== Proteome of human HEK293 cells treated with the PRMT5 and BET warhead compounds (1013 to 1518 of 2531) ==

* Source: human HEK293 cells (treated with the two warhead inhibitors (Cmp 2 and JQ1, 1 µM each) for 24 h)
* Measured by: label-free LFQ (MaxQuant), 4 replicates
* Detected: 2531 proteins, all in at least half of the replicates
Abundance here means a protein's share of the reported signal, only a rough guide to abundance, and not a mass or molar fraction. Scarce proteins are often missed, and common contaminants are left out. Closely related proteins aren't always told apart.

* RAB9A  120 ppm
* PACSIN2  120 ppm
* DYNLRB1/DYNLRB2  120 ppm
* GRSF1  120 ppm
* CTTN  120 ppm
* CAPNS1  120 ppm
* RDX  120 ppm
* CMPK1  120 ppm
* TMX1  120 ppm
* SMC1A  120 ppm
* EMD  120 ppm
* SAMM50  120 ppm
* PPT1  120 ppm
* BOLA2  120 ppm
* CSNK2A2  120 ppm
* GFPT1  120 ppm
* SF3B6  120 ppm
* MTHFD1L  120 ppm
* FLNB  120 ppm
* HDGF  120 ppm
* TSR1  120 ppm
* HSPBP1  120 ppm
* MPDU1  120 ppm
* NDUFS7  120 ppm
* MRE11  120 ppm
* FUBP3  120 ppm
* TMEM205  120 ppm
* AIMP2  120 ppm
* TPM3  120 ppm
* ACAA2  120 ppm
* POLR2E  120 ppm
* EPHX1  120 ppm
* ACOT13  120 ppm
* HEATR1  120 ppm
* NAT10  120 ppm
* WARS1  120 ppm
* IDE  120 ppm
* SCAMP3  120 ppm
* SNX2  120 ppm
* ZFR  120 ppm
* SMC4  120 ppm
* POR  120 ppm
* AP3M1  120 ppm
* RALA  120 ppm
* SNRNP40  120 ppm
* HAGH  120 ppm
* HSPA4L  120 ppm
* GNL3  120 ppm
* CRYZ  120 ppm
* CLPTM1  120 ppm
* PAK2  120 ppm
* GNAQ  120 ppm
* KTN1  120 ppm
* HGS  110 ppm
* CERS2  110 ppm
* TPP1  110 ppm
* DKC1  110 ppm
* MESD  110 ppm
* PRKAR1A  110 ppm
* PPP4C  110 ppm
* SEC61B  110 ppm
* HNRNPH2  110 ppm
* U2SURP  110 ppm
* UGGT1  110 ppm
* METAP2  110 ppm
* NUP155  110 ppm
* GSR  110 ppm
* PSIP1  110 ppm
* WDR77  110 ppm
* HLA-C  110 ppm
* MLEC  110 ppm
* DLST  110 ppm
* CIAO1  110 ppm
* TFRC  110 ppm
* EPB41L3  110 ppm
* EPB41L2  110 ppm
* CNOT1  110 ppm
* MTHFD2  110 ppm
* NUCKS1  110 ppm
* COPE  110 ppm
* CDIPT  110 ppm
* NLE1  110 ppm
* TPP2  110 ppm
* MAN2B1  110 ppm
* PLP2  110 ppm
* STK26  110 ppm
* SRPRB  110 ppm
* ACTN1  110 ppm
* EBNA1BP2  110 ppm
* AHCYL1  110 ppm
* EIF4G2  110 ppm
* PRKAR2A  110 ppm
* HUWE1  110 ppm
* GLS  110 ppm
* ALDOC  110 ppm
* DHX30  110 ppm
* ALDH2  110 ppm
* YTHDF2  110 ppm
* PDLIM5  110 ppm
* PDAP1  110 ppm
* ARF5  110 ppm
* GSTM3  110 ppm
* PAPSS1  110 ppm
* NDUFA13  110 ppm
* NCBP2  110 ppm
* RANBP2  110 ppm
* PSMD8  100 ppm
* PRP4K  100 ppm
* MAD2L1  100 ppm
* GGH  100 ppm
* TIAL1  100 ppm
* DCAF7  100 ppm
* FLOT1  100 ppm
* NIPSNAP1  100 ppm
* TACO1  100 ppm
* TM9SF2  100 ppm
* NRDC  100 ppm
* UTP18  100 ppm
* THOC2  100 ppm
* KPNA6  100 ppm
* CRKL  100 ppm
* DCTN2  100 ppm
* DPM3  100 ppm
* PFDN1  100 ppm
* DNAJB11  100 ppm
* TWF1  100 ppm
* NOMO2/NOMO3  100 ppm
* UBE2T  100 ppm
* TMED9  100 ppm
* EIF2A  100 ppm
* EDC4  100 ppm
* POLR2B  100 ppm
* ADH5  100 ppm
* DDAH1  100 ppm
* NOC2L  100 ppm
* MYO6  100 ppm
* ALDH5A1  100 ppm
* SEC24C  100 ppm
* SPCS3  100 ppm
* DCTPP1  100 ppm
* MYO1B  100 ppm
* GNPDA1  100 ppm
* PDLIM1  100 ppm
* ALDH16A1  100 ppm
* MAP2K2  100 ppm
* NUP88  100 ppm
* PSME2  100 ppm
* USP39  100 ppm
* PGM2  99 ppm
* ACO1  99 ppm
* TES  99 ppm
* SKP1  99 ppm
* NUP43  99 ppm
* XPOT  99 ppm
* NUP205  99 ppm
* SCAMP2  98 ppm
* MTCH2  98 ppm
* TMED2  98 ppm
* NUMA1  98 ppm
* NOLC1  98 ppm
* CDC5L  98 ppm
* SUCLG1  98 ppm
* LAMP2  98 ppm
* AGPS  97 ppm
* TCERG1  97 ppm
* COPG2  97 ppm
* FIS1  97 ppm
* SPAG9  97 ppm
* TM9SF3  97 ppm
* SLC25A24  97 ppm
* RAB18  97 ppm
* RRBP1  97 ppm
* HBS1L  97 ppm
* STAT1  97 ppm
* PYCR2  97 ppm
* NNT  97 ppm
* DPP3  97 ppm
* CAB39  96 ppm
* MAP4  96 ppm
* HDDC2  96 ppm
* PRDX5  96 ppm
* CHERP  96 ppm
* NUP62  95 ppm
* TOMM70  95 ppm
* IARS2  95 ppm
* AP3D1  95 ppm
* UBE2O  95 ppm
* SUGT1  95 ppm
* UBAP2L  95 ppm
* QNG1  95 ppm
* EMC1  95 ppm
* STT3B  95 ppm
* FLOT2  95 ppm
* PRPF4  95 ppm
* CNP  95 ppm
* LARP1  95 ppm
* LIN7C  94 ppm
* SEH1L  94 ppm
* RANBP3  94 ppm
* EIF2B4  94 ppm
* GORASP2  94 ppm
* SHMT1  94 ppm
* NDUFAB1  94 ppm
* NRAS  94 ppm
* CHCHD2/CHCHD2P9  94 ppm
* EXOSC4  93 ppm
* ABCD3  93 ppm
* MANF  93 ppm
* CDKN2A/CDKN2B  93 ppm
* MDC1  93 ppm
* RBM25  93 ppm
* MAT2B  93 ppm
* DHCR7  93 ppm
* PHPT1  93 ppm
* BZW2  93 ppm
* MAP1B  93 ppm
* LSM8  92 ppm
* RTCA  92 ppm
* PIN1  92 ppm
* EIF2B1  92 ppm
* FXR2  92 ppm
* RBM4  92 ppm
* CYB5R1  92 ppm
* CARM1  92 ppm
* SLC35B2  91 ppm
* XRCC1  91 ppm
* LMNB2  91 ppm
* TXLNG  91 ppm
* EEF1A2  91 ppm
* COX7A2  91 ppm
* NAE1  91 ppm
* ELP1  91 ppm
* PDE12  91 ppm
* IRGQ  91 ppm
* CLUH  91 ppm
* ZYX  91 ppm
* PPP3CA  90 ppm
* CUL3  90 ppm
* CDK4  90 ppm
* SMAP1  90 ppm
* RRP12  90 ppm
* KIF11  90 ppm
* PTCD3  90 ppm
* HSD17B12  90 ppm
* GRHPR  90 ppm
* MMS19  90 ppm
* IMPA1  89 ppm
* DCTN1  89 ppm
* CTSA  89 ppm
* LSM12  89 ppm
* CYB5B  89 ppm
* TBCD  89 ppm
* ATP13A1  88 ppm
* DDX47  88 ppm
* SEC31A  88 ppm
* PLAA  88 ppm
* IPO4  88 ppm
* XPO7  87 ppm
* TIMM8B  87 ppm
* NOB1  87 ppm
* ILKAP  87 ppm
* RRP1  87 ppm
* GATD3  87 ppm
* ARL1  87 ppm
* SMN1  87 ppm
* PTPN1  87 ppm
* USP7  87 ppm
* MACROH2A2  87 ppm
* GCLM  86 ppm
* SH3GL1  86 ppm
* P3H1  86 ppm
* UBE2K  86 ppm
* TMEM11  86 ppm
* CHAF1B  86 ppm
* USO1  86 ppm
* NIF3L1  86 ppm
* MDN1  86 ppm
* THOC6  86 ppm
* UBQLN1  85 ppm
* GSN  85 ppm
* ADI1  85 ppm
* SLC25A4  85 ppm
* CORO1B  85 ppm
* NCAPG  85 ppm
* SCPEP1  85 ppm
* CUTA  85 ppm
* NPLOC4  84 ppm
* CRK  84 ppm
* ERLIN2  84 ppm
* SRC  84 ppm
* WBP11  84 ppm
* EMG1  84 ppm
* DIAPH1  84 ppm
* SGPL1  84 ppm
* GNL1  84 ppm
* MRPS23  84 ppm
* DPYSL3  84 ppm
* POLR1C  84 ppm
* NHLRC2  83 ppm
* CLTB  83 ppm
* SUCLA2  83 ppm
* PAFAH1B2  83 ppm
* PRPF6  83 ppm
* EMC2  82 ppm
* ACYP1  82 ppm
* GNA11  82 ppm
* CBX1  82 ppm
* SCRN1  82 ppm
* SAMHD1  82 ppm
* NEU1  82 ppm
* WBP2  82 ppm
* MTCH1  82 ppm
* EIF4G3  82 ppm
* SUPT6H  82 ppm
* MOGS  81 ppm
* ATP6AP2  81 ppm
* SDCBP  81 ppm
* RAVER1  81 ppm
* MRPL46  81 ppm
* POFUT1  81 ppm
* NCAPD2  81 ppm
* MRPL45  81 ppm
* TK1  81 ppm
* DLAT  80 ppm
* H1-0  80 ppm
* WDR82  80 ppm
* ADAR  80 ppm
* HSDL2  80 ppm
* DNMT1  80 ppm
* PTPN11  80 ppm
* DAP3  79 ppm
* ARMT1  79 ppm
* SLIRP  79 ppm
* PDCL3  79 ppm
* PPME1  79 ppm
* NOL11  79 ppm
* ECHDC1  79 ppm
* EIF4B  78 ppm
* MRPL4  78 ppm
* NXF1  78 ppm
* STAT3  78 ppm
* TPD52  78 ppm
* MOV10  78 ppm
* SEC63  78 ppm
* NDUFV1  78 ppm
* AHNAK  78 ppm
* LONP1  78 ppm
* COPS2  78 ppm
* CSTF1  78 ppm
* MTX1  78 ppm
* CISD2  78 ppm
* M6PR  78 ppm
* EIF5  78 ppm
* AAMP  78 ppm
* GRPEL1  77 ppm
* SRSF11  77 ppm
* SKIC8  77 ppm
* LGALS3BP  77 ppm
* HINT2  77 ppm
* RAB5B  77 ppm
* KIF2A  76 ppm
* ARMC6  76 ppm
* NIP7  76 ppm
* CTNNB1  76 ppm
* NUP214  76 ppm
* HLA-A  76 ppm
* EXOSC2  76 ppm
* EML4  76 ppm
* LIG3  75 ppm
* POLR2H  75 ppm
* GMPPB  75 ppm
* CPOX  75 ppm
* UBFD1  75 ppm
* NDUFA9  75 ppm
* DNAJB1  75 ppm
* PDXK  75 ppm
* TUBG1/TUBG2  75 ppm
* ATXN2L  75 ppm
* NIFK  74 ppm
* PHF6  74 ppm
* UCHL3  74 ppm
* Idh3g  74 ppm
* ERMP1  74 ppm
* LIMA1  74 ppm
* UROD  74 ppm
* ESD  74 ppm
* MYCBP  74 ppm
* DIS3  74 ppm
* JUP  74 ppm
* SLC25A13  74 ppm
* VAMP3  74 ppm
* MRI1  74 ppm
* TNPO3  73 ppm
* FKBP5  73 ppm
* GPN1  73 ppm
* YTHDC2  73 ppm
* CALU  73 ppm
* COPS3  73 ppm
* ACIN1  73 ppm
* DCTN3  73 ppm
* RAB35  73 ppm
* ADK  73 ppm
* ANXA3  73 ppm
* AGK  73 ppm
* CEBPZ  72 ppm
* RCN1  72 ppm
* NT5DC1  72 ppm
* UBR4  72 ppm
* ACACA  72 ppm
* ACADSB  72 ppm
* EXOSC9  72 ppm
* NAA25  72 ppm
* RELA  72 ppm
* AAAS  72 ppm
* AIP  72 ppm
* GMDS  72 ppm
* RPS6KA3  71 ppm
* PSMF1  71 ppm
* EIF2AK2  71 ppm
* DDX27  71 ppm
* IPO9  71 ppm
* SEPHS1  71 ppm
* NPTN  71 ppm
* TPR  71 ppm
* SNX5  71 ppm
* CTBP2  71 ppm
* PDCD11  71 ppm
* CCAR1  71 ppm
* RAB21  70 ppm
* CUL1  70 ppm
* SMAD2  70 ppm
* CPSF7  70 ppm
* ATP6V0A1  70 ppm
* VRK1  70 ppm
* SNRPC  70 ppm
* APEH  70 ppm
* BAX  70 ppm
* PGRMC2  70 ppm
* ECD  70 ppm
* TBL2  70 ppm
* ENO2  70 ppm
* MRPS22  69 ppm
* NFU1  69 ppm
* UTP4  69 ppm
* GEMIN5  69 ppm
* Srsf5  69 ppm
* DBNL  69 ppm
* DDX54  69 ppm
* EIF4H  69 ppm
* PEG10  69 ppm
* NUP85  69 ppm
* MCCC2  69 ppm
* SEC23IP  69 ppm
* TIMM23/TIMM23B  69 ppm
* PPIH  68 ppm
* UBE2G2  68 ppm
* DCUN1D5  68 ppm
* SPCS2  68 ppm
* ADD1  68 ppm
* PRKACA/PRKACB  68 ppm
* CELF1  68 ppm
* UBTF  68 ppm
* SF3B5  68 ppm
* FTO  68 ppm
* CDK2  68 ppm
* PUS7  67 ppm
* FXR1  67 ppm
* BAZ1B  67 ppm
* LAS1L  67 ppm
* ABCF2  67 ppm
* ITPA  67 ppm
* ACBD3  67 ppm
* COMT  67 ppm
* CA2  67 ppm
* RAD50  67 ppm
* PPAT  66 ppm
* SNX9  66 ppm
* ARPC1B  66 ppm
* COPS5  66 ppm
* AASDHPPT  66 ppm
* IST1  66 ppm
* H1-4  66 ppm
* HADH  66 ppm
* GNB2  66 ppm
* PRPF31  66 ppm
* CAPN1  66 ppm
* TOP2B  65 ppm
* IKBIP  65 ppm
* NUDT19  65 ppm
* TIMM44  65 ppm
* DHFR  65 ppm
* NUP37  65 ppm
* MAP1S  65 ppm
* NUP133  65 ppm
* SCARB2  65 ppm
* RFC3  64 ppm
* PICALM  64 ppm
* COX5B  64 ppm
* CDC34  64 ppm
* FKBP8  64 ppm
* RAB4A  64 ppm
* BCAT2  64 ppm
* LYPLAL1  64 ppm
* NCAPH  64 ppm
* GTF3C4  64 ppm
* PDCD10  64 ppm